== Anopheles gambiae AGAP002499 (Probable methylmalonate-semialdehyde/malonate-semialdehyde dehydrogenase [acylating], mitochondrial) ==

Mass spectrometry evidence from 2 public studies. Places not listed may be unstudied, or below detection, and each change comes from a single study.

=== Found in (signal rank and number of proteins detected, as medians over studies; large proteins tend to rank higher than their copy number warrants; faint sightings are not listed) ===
- Ag55 cells (Anopheles gambiae with Autographa californica multiple nucleopolyhedrovirus): #42 of 1300 (1 study)
- salivary gland (Anopheles gambiae with Plasmodium berghei): #210 of 3000 (1 study)
- salivary gland: #200 of 2600 (1 study)

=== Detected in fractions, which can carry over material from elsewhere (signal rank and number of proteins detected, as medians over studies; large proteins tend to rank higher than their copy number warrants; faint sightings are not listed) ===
- hemolymph, blood plasma: #240 of 900 (1 study)
- hemolymph, blood plasma (Anopheles gambiae with Plasmodium berghei): #260 of 910 (1 study)